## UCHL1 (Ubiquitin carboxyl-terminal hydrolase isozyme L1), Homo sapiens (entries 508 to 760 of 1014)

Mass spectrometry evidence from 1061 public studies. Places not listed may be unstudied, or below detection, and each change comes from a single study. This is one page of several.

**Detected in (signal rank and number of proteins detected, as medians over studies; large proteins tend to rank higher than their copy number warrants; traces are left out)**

mitral valve; rank 1200 of 3000 (1 study)
gastric cancer cell lines; rank 2000 of 7500 (1 study)
alveolar type 2 epithelial cells; rank 1200 of 2600 (1 study)
nasal mucosa; rank 1500 of 4000 (1 study)
bronchial epithelial cells (Homo sapiens with Severe acute respiratory syndrome coronavirus 2); rank 1700 of 5400 (1 study)
lung adenocarcinoma cells; rank 2000 of 7100 (2 studies, 210 to 3800)
pleura; rank 1800 of 5500 (1 study)
kidney tubules; rank 1700 of 5000 (1 study)
thyroid gland; rank 1500 of 4100 (2 studies, 1000 to 2000)
occipital artery; rank 1600 of 4200 (1 study)
Hep3B2.1-7 cells; rank 2000 of 6600 (1 study)
circulating osteoprogenitor cells; rank 1300 of 2900 (1 study)
bronchial epithelial cells (Homo sapiens with Severe acute respiratory syndrome-related coronavirus); rank 1800 of 5400 (1 study)
right ventricle myocardium; rank 1300 of 2600 (1 study)
carotid artery; rank 1300 of 2200 (1 study)
heart left ventricle; rank 2000 of 5500 (3 studies, 1700 to 2300)
SNU-423 cells; rank 2200 of 6600 (1 study)
CD34+ bone marrow cells; rank 1800 of 4100 (1 study)
left ventricle myocardium; rank 1400 of 2700 (1 study)
breast tumor; rank 1900 of 4500 (2 studies, 1600 to 2200)
esophagus; rank 1800 of 3900 (2 studies, 1000 to 2500)
keratinocytes; rank 1800 of 4100 (4 studies, 870 to 2100)
T cells; rank 2000 of 5100 (1 study)
LP-1 cells; rank 2600 of 8100 (1 study)
3D bone model; rank 1700 of 3300 (1 study)
HBEC3-KT cells; rank 2000 of 4600 (1 study)
head and neck squamous cell carcinoma tumor; rank 2800 of 9200 (1 study)
thyroid; rank 1300 of 1900 (1 study)
OKF6/TERT1 cells; rank 1900 of 4100 (1 study)
HLE-B3 cells; rank 2000 of 4600 (1 study)
colorectal tumor; rank 1800 of 3600 (4 studies, 1100 to 2700)
pancreatic tumor epithelium; rank 1700 of 3200 (1 study)
skull; rank 2200 of 5100 (1 study)
NB4 cells; rank 2200 of 4900 (2 studies, 2000 to 2400)
heart; rank 2000 of 4200 (3 studies, 1100 to 2100)
naive pluripotent stem cells; rank 2100 of 4300 (1 study)
SK-MEL-2 cells; rank 2900 of 8000 (1 study)
rectal cancer; rank 2100 of 4000 (1 study)
SCC-25 cells; rank 1900 of 3300 (1 study)
melanoma; rank 2700 of 6100 (2 studies, 1800 to 3600)
metastatic pancreatic ductal adenocarcinoma tumor; rank 3000 of 7000 (1 study)
LS180 cells; rank 3700 of 11000 (1 study)
monocyte-derived mature dendritic cells; rank 2300 of 3800 (1 study)
skull bone marrow; rank 2500 of 4300 (1 study)
liver metastasis; rank 3100 of 7000 (1 study)
monocyte-derived mature dendritic cells (Homo sapiens with Human alphaherpesvirus 1); rank 2400 of 3900 (1 study)
SCC13 cells; rank 2600 of 4400 (1 study)
Capan-2 cells; rank 2800 of 4900 (1 study)
liver; rank 2800 of 4800 (5 studies, 2100 to 3300)
HCC1937 cells; rank 2600 of 4100 (1 study)
colon goblet cells; rank 3300 of 6800 (1 study)
urothelial cells; rank 3600 of 7500 (1 study)
oral squamous cell carcinoma; rank 2800 of 4600 (1 study)
T47D cells; rank 2500 of 3800 (1 study)
articular chondrocytes; rank 2700 of 4000 (2 studies, 480 to 4800)
urothelial cells (Homo sapiens with BK polyomavirus); rank 3700 of 7500 (1 study)
MDA-MB-468 cells; rank 4500 of 11000 (1 study)
monocyte-derived mature dendritic cells (Homo sapiens with Human alphaherpesvirus 2); rank 2700 of 3800 (1 study)
SW620 cells; rank 3700 of 7200 (1 study)
VCaP cells; rank 4100 of 7100 (1 study)
tonsil; rank 3400 of 5000 (1 study)
MIA PaCa-2 cells; rank 3400 of 4900 (1 study)
N/TERT-1 keratinocytes; rank 4000 of 6900 (1 study)
luminal progenitor cells; rank 3800 of 5800 (1 study)
HCT116 cells; rank 5300 of 11000 (1 study)
trophectoderm-like cells; rank 5100 of 8600 (1 study)
H441 cells; rank 4800 of 7600 (1 study)

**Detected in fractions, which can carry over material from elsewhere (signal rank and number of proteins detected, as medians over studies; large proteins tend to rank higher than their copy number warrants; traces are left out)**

N/TERT keratinocytes, culture medium; rank 9 of 740 (1 study)
substantia nigra, neuromelanin granules; rank 14 of 1800 (1 study)
fetal cortex cerebroids, cellular CHAPS-soluble fraction; rank 21 of 2700 (1 study)
hippocampus, lysis buffer extract; rank 28 of 4300 (1 study)
neuroblastoma tumoroids, culture medium; rank 18 of 1200 (1 study)
brain, total lysate; rank 18 of 1100 (1 study)
HEK293 cells, cytosol; rank 36 of 3500 (1 study)
frontal cortex, high-speed pellet; rank 22 of 1100 (1 study)
HEK293F cells, cytosol; rank 36 of 2900 (1 study)
iPSC-derived motor neurons, synaptosomes; rank 39 of 3300 (1 study)
NBL-S cells, plasma membrane; rank 53 of 4800 (1 study)
NGP cells, plasma membrane; rank 57 of 5500 (1 study)
IMR-90 cells, soluble fraction; rank 68 of 7100 (1 study)
white matter, extracellular vesicles; rank 50 of 3500 (1 study)
Man-13 embryonic stem cells, culture medium; rank 41 of 2300 (1 study)
frontal cortex, sarkosyl-insoluble fraction; rank 34 of 1400 (2 studies, 22 to 46)
frontal cortex, aggregate-depleted supernatant; rank 36 of 1500 (1 study)
brain, extracellular matrix; rank 33 of 1200 (1 study)
amniotic epithelial cells, culture medium; rank 30 of 890 (1 study)
frontal cortex, extracellular matrix; rank 31 of 900 (1 study)
tumoroids, culture medium; rank 29 of 760 (1 study)
angular gyrus, Sarkosyl-soluble fraction; rank 67 of 4000 (1 study)
HEK293 cells, soluble fraction; rank 71 of 4300 (1 study)
engineered vascular tissue, soluble extract; rank 100 of 8100 (1 study)
SH-SY5Y cells, plasma membrane; rank 78 of 4600 (1 study)
HD-MB03 cells, nucleus; rank 54 of 2200 (1 study)
fibroblasts, cytosol; rank 95 of 6100 (1 study)
C-33 A cells, cytoplasm; rank 59 of 2300 (1 study)
neuroblastoma xenograft, plasma membrane; rank 86 of 4300 (1 study)
spinal cord, synaptoneurosomes; rank 98 of 5500 (1 study)
iPSC-derived astrocytes, extracellular vesicles; rank 80 of 3600 (1 study)
angular gyrus, sarkosyl-insoluble fraction; rank 120 of 7500 (1 study)
retina, lysis buffer extract; rank 91 of 4400 (1 study)
iPSC-derived astrocytes, culture medium; rank 77 of 3100 (1 study)
induced pluripotent stem cells, culture medium; rank 55 of 1600 (1 study)
fibroblasts, cytosol (Homo sapiens with Murine respirovirus); rank 110 of 5900 (1 study)
amniotic mesenchymal stem cells, culture medium; rank 45 of 970 (1 study)
subventricular zone, extracellular matrix; rank 40 of 700 (1 study)
myotubes, culture medium; rank 80 of 2500 (1 study)
mesenchymal stem cells, culture medium; rank 50 of 950 (1 study)
brain, sarkosyl-insoluble fraction; rank 88 of 2500 (1 study)
fetal cortex cerebroids, soluble ECM fraction; rank 95 of 2800 (1 study)
NCI-H2081 cells, culture medium; rank 68 of 1400 (1 study)
cancer-associated myofibroblasts, culture medium; rank 60 of 1000 (1 study)
iPSC-derived astrocytes, extracellular vesicles (Homo sapiens with JC polyomavirus); rank 120 of 3600 (1 study)
HEK293 cells, culture medium; rank 84 of 1900 (2 studies, 62 to 100)
prefrontal cortex, large extracellular vesicles; rank 63 of 1100 (1 study)
spinal cord, insoluble fraction; rank 51 of 690 (1 study)
Huh7 cells, culture medium; rank 74 of 1400 (1 study)
LAPC-4 cells, extracellular vesicles; rank 150 of 5600 (1 study)
pancreatic stellate cells, culture medium; rank 93 of 2100 (1 study)
IMR-5 cells, plasma membrane; rank 140 of 4500 (1 study)
HUVEC, culture medium; rank 120 of 3100 (1 study)
NLF cells, plasma membrane; rank 140 of 4300 (1 study)
foreskin fibroblasts, cytoplasm; rank 160 of 5900 (1 study)
MHCC97L cells, culture medium; rank 69 of 1100 (1 study)
cerebral cortex, synaptoneurosomes; rank 150 of 5400 (1 study)
NB-19 cells, culture medium; rank 60 of 750 (1 study)
LS1034 cells, culture medium; rank 170 of 5700 (1 study)
mesenchymal progenitors, culture medium; rank 31 of 190 (1 study)
SK-N-BE(2)-C cells, plasma membrane; rank 160 of 4900 (1 study)
substantia nigra pars compacta, neuromelanin granules; rank 80 of 1200 (1 study)
parietal cortex, extracellular matrix; rank 57 of 590 (1 study)
A549 cells, cytosol; rank 34 of 210 (1 study)
Kelly cells, culture medium; rank 62 of 690 (1 study)
glioblastoma cells, culture medium; rank 110 of 2300 (2 studies, 110 to 120)
HEK293F cells, cytoplasm; rank 180 of 5700 (1 study)
hippocampus, RIPA buffer extract; rank 160 of 4200 (1 study)
A549 cells, culture medium; rank 130 of 2900 (2 studies, 58 to 200)
A549 cells, cytosol (Homo sapiens with Influenza A virus); rank 38 of 240 (1 study)
glioma cells, extracellular vesicles; rank 77 of 980 (1 study)
LN-18 cells, culture medium; rank 56 of 510 (1 study)
substantia nigra, synaptosomes; rank 86 of 1100 (1 study)
iPSC-derived cortical neurons, insoluble fraction; rank 160 of 3200 (1 study)
mesenchymal stromal cells, extracellular vesicles; rank 130 of 2200 (1 study)
MHCCLM3 cells, extracellular vesicles; rank 110 of 1500 (1 study)
brain white matter, myelin; rank 190 of 4600 (1 study)
cerebral cortex, synaptosomes; rank 82 of 840 (1 study)
retina, RIPA buffer extract; rank 200 of 4600 (1 study)
cerebral organoids, extracellular vesicles; rank 110 of 1300 (1 study)
trophectoderm stem cells, extracellular vesicles; rank 140 of 2300 (1 study)
cerebral cortex, insoluble fraction; rank 110 of 1200 (1 study)
Brodmann area 39 cortex, sarkosyl-insoluble fraction; rank 110 of 1200 (1 study)
H1703 cells, culture medium; rank 100 of 1100 (1 study)
WI-26 fibroblasts, culture medium; rank 140 of 2000 (1 study)
HS-5 cells, culture medium; rank 140 of 1900 (1 study)
caudate nucleus, extracellular vesicles; rank 94 of 840 (1 study)
cingulate gyrus, sarkosyl-insoluble fraction; rank 110 of 1100 (1 study)
lung cancer cell lines, culture medium; rank 220 of 4100 (1 study)
hippocampus, extracellular vesicles; rank 100 of 870 (1 study)
H1299 cells, nuclear inclusions; rank 210 of 3300 (1 study)
prostate cancer cells, culture medium; rank 110 of 830 (1 study)
HPDE cells, culture medium; rank 160 of 2000 (1 study)
OE21 cells, culture medium; rank 140 of 1200 (1 study)
prefrontal cortex, extracellular vesicles; rank 110 of 820 (1 study)
brain, extracellular vesicles; rank 200 of 2400 (2 studies, 68 to 330)
cancer-associated fibroblasts, culture medium; rank 260 of 4100 (1 study)
lens, urea-insoluble fraction; rank 81 of 400 (1 study)
BJAB cells, cell surface; rank 130 of 940 (1 study)
HCC4011 cells, culture medium; rank 120 of 850 (1 study)
BJ fibroblasts, protein aggregates; rank 160 of 1500 (1 study)
HUVEC, extracellular matrix deposit; rank 180 of 1700 (1 study)
virions (Human betaherpesvirus 5 with Homo sapiens); rank 210 of 2300 (2 studies, 210 to 220)
dental pulp stem cells, culture medium; rank 210 of 2300 (1 study)
BLaER1 cells, chromatin; rank 310 of 4800 (1 study)
Expi293F cells, extracellular vesicles; rank 240 of 2900 (1 study)
stem cells from human exfoliated deciduous teeth, culture medium; rank 210 of 2100 (1 study)
HEK293F cells, sucrose cushion pellet; rank 200 of 2000 (1 study)
T98G cells, culture medium; rank 99 of 450 (1 study)
Kelly cells, plasma membrane; rank 270 of 3400 (1 study)
endometrial stromal cells, culture medium; rank 120 of 620 (1 study)
HCA2 fibroblasts, cytosol; rank 83 of 300 (1 study)
fetal cortex cerebroids, insoluble extracellular matrix fraction; rank 240 of 2500 (1 study)
cerebral cortex, sarkosyl-insoluble fraction; rank 210 of 1800 (1 study)
engineered vascular tissue, ECM-enriched extract (guanidine); rank 440 of 7800 (1 study)
MHCC97L cells, extracellular vesicles; rank 200 of 1500 (1 study)
16HBE14o- cells, microvesicles; rank 330 of 3800 (1 study)
HEK293 cells, nucleoplasm; rank 330 of 3700 (2 studies, 290 to 380)
MM.1S cells, cell surface; rank 300 of 2900 (1 study)
bone marrow mesenchymal stromal cells, culture medium; rank 240 of 1900 (1 study)
H522 cells, culture medium; rank 200 of 1300 (1 study)
SH-SY5Y cells, mitochondria; rank 310 of 3000 (1 study)
adipocytes, culture medium; rank 230 of 1600 (1 study)
spinal microtissues, culture medium; rank 180 of 830 (1 study)
RPE1 cells, DNA-protein cross-links; rank 290 of 2200 (1 study)
16HBE14o- cells, microvesicles (Homo sapiens with Mycobacteroides abscessus); rank 420 of 4500 (1 study)
bone marrow mesenchymal stem cells, culture medium; rank 180 of 760 (2 studies, 120 to 230)
HBEC34-KT cells, culture medium; rank 480 of 5000 (1 study)
vascular smooth muscle cells, extracellular vesicles; rank 420 of 3900 (1 study)
16HBE14o- cells, extracellular vesicles; rank 260 of 1200 (1 study)
aorta, whole extract; rank 290 of 1200 (1 study)
MEG-01 cells, secretome; rank 400 of 2300 (1 study)
induced pluripotent stem cells, mitochondria-enriched membranes; rank 480 of 3300 (1 study)
trophectoderm stem cells, cell surface; rank 270 of 1000 (1 study)
brain microvessels, microvessels; rank 340 of 1600 (1 study)
brain microvascular endothelial cells, extracellular vesicles; rank 410 of 2200 (2 studies, 220 to 600)
SH-SY5Y cells, extracellular neuromelanin-like granules; rank 390 of 1900 (1 study)
NB-EBC1 cells, plasma membrane; rank 630 of 5000 (1 study)
Huh7 cells, cytoplasm; rank 680 of 5700 (1 study)
middle frontal gyrus, membranes; rank 370 of 1700 (1 study)
HF-TERT fibroblasts, cell surface (Homo sapiens with human cytomegalovirus); rank 380 of 1700 (1 study)
seminal plasma, extracellular vesicles; rank 440 of 2200 (1 study)
HEK293T cells, microsomes; rank 750 of 6400 (1 study)
urine, extracellular vesicles; rank 390 of 1700 (5 studies, 190 to 730)
cerebral cortex, microvessels; rank 750 of 6100 (1 study)
umbilical vein endothelial cells, mitochondria (Homo sapiens with Acinetobacter baumannii); rank 490 of 2600 (1 study)
HEK293F cells, microsomes; rank 590 of 3500 (1 study)
HEK293 cells, polysome fractions 9-10; rank 540 of 2900 (1 study)
HCC4018 cells, culture medium; rank 390 of 1500 (1 study)
Caco-2 cells, culture medium; rank 490 of 2200 (1 study)
Ewing sarcoma xenograft tumors, plasma membrane (Homo sapiens with Mus musculus); rank 480 of 1800 (1 study)
colorectal cancer organoids, culture medium; rank 680 of 3700 (1 study)
trophectoderm stem cells, nanovesicles; rank 510 of 2100 (1 study)
HEK293T cells, extracellular vesicles; rank 570 of 2300 (4 studies, 520 to 710)
SK-N-AS cells, plasma membrane; rank 830 of 4400 (1 study)
kidney organoids, extracellular matrix; rank 750 of 3500 (1 study)
HEK293 cells, mitochondria; rank 740 of 3400 (5 studies, 510 to 800)
umbilical vein endothelial cells, mitochondria; rank 690 of 2900 (1 study)
appendix, lysosome-enriched fraction; rank 610 of 2100 (1 study)
HEK293 cells, exported nanoparticle-condensate complexes; rank 710 of 2500 (1 study)
kidney organoids, cellular fraction; rank 910 of 4100 (1 study)
IMR-90 cells, insoluble fraction; rank 1200 of 7300 (1 study)
T128 cells, cell surface; rank 760 of 2800 (1 study)
HAP1 cells, mitochondria; rank 770 of 2700 (1 study)
fibroblasts, mitochondria-enriched membranes; rank 860 of 3100 (1 study)
pancreatic cancer cell lines, culture medium; rank 1100 of 4100 (1 study)
plasma cells, cell surface; rank 1000 of 3500 (1 study)

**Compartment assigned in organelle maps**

cytoplasm; MRC-5 cells, fibroblasts
cytosol; NCI-H2009 cells, HFFF2 cells, HEK293 cells, SGBS adipocytes, SGBS preadipocytes, iNeurons, A549 cells

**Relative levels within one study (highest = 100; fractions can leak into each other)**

pleura cancer cell lines 100, bone cancer cell lines 87, autonomic ganglia cancer cell lines 84, kidney cancer cell lines 61, down to stomach cancer cell lines 6
HBMEC/ciB cells plasma membrane 100, HBMEC/ciB cells crude membranes 100, hCMEC/D3 cells crude membranes 35, hCMEC/D3 cells plasma membrane 23
HCC1187 cells 100, BT-549 cells 84, HCC1937 cells 20, HCC1569 cells 17, down to LCC2 cells 12
HCC38 cells 100, MDA-MB-157 cells 14, HCC1419 cells 13, HCC1143 cells 12, down to SUM149PT cells 7
BT-549 cells 100, HCC1599 cells 89, HCC1937 cells 59, MDA-MB-453 cells 28, down to MDA-MB-468 cells 25
cortical neurons 100, induced pluripotent stem cells 32, neural progenitor cells 12
hepatic stellate cells 100, liver sinusoidal endothelial cells 42
induced pluripotent stem cells 100, embryoid bodies 68, foreskin fibroblasts 37
induced pluripotent stem cells 100, HT-29 cells 7, RKO cells 4
embryonic stem cells 100, foreskin fibroblasts 55, embryoid bodies 54
ECRF24 cells 100, Caki-2 cells 91, Caki-1 cells 75, A-498 cells 36
SKM-1 cells 100, SIG-M5 cells 70, MM6 cells 41, Mono-Mac-6 cells 40, down to SET-2 cells 1
MN-60 cells 100, 697 cells 87, RCH-ACV cells 81, MOLT-14 cells 71, down to A3 cells 1
TT cells 100, COR-L24 cells 48, KYSE-270 cells 18, SU.86.86 cells 1
cerebellar cortex 100, spinal cord 87, cerebellar white matter 68, subplate 65, down to medial ganglionic eminence 13
HFE cells 100
iPSC-derived endothelial cells 100, induced pluripotent stem cells 96, HUVEC 26